Arabidopsis thaliana ZUOTIN-RELATED FACTOR 1b, gonidialess A/Zuotin related factor A2, gonidialess A/Zuotin related factor A1 (At5g06110)

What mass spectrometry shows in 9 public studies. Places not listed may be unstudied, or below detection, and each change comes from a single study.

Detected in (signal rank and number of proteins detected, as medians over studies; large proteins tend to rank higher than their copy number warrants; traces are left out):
* embryo — no. 1000 of 1900 (1 study)
* whole plant — no. 2200 of 7700 (2 studies, 2000 to 2500)
* leaf — no. 2300 of 4300 (1 study)
* seedling — no. 3600 of 5700 (2 studies, 3000 to 4200)

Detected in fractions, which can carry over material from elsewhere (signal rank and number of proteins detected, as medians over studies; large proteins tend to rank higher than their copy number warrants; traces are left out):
* cultured cells, clathrin-coated vesicles — no. 1000 of 3400 (1 study)

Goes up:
* 150 mM NaCl for 2 days vs untreated, in Col-0 [seedlings of Arabidopsis thaliana Col-0]: 2.7-fold (n=3)
* nitrogen starvation vs control with nitrogen [Arabidopsis thaliana Col-0 plants]: 1.9-fold (n=4)
* nitrogen starvation vs control with nitrogen, in atg7 knockout [Arabidopsis thaliana plants]: 1.8-fold (n=4)
* nitrogen starvation vs control with nitrogen, in atg8 nine-gene mutant [Arabidopsis thaliana plants]: 1.6-fold (n=4)

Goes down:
* carbon starvation vs control with carbon [Arabidopsis thaliana Col-0 plants]: 3.8-fold (n=4)
* carbon starvation vs control with carbon, in atg5 knockout [Arabidopsis thaliana plants]: 1.9-fold (n=4)
* carbon starvation vs control with carbon, in atg7 knockout [Arabidopsis thaliana plants]: 1.6-fold (n=4)

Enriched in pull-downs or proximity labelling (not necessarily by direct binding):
* Turbo-FMT pull-down vs Turbo-YFP pull-down [streptavidin pull-downs of biotinylated proteins from Arabidopsis thaliana seedlings]: 5.6-fold (n=3)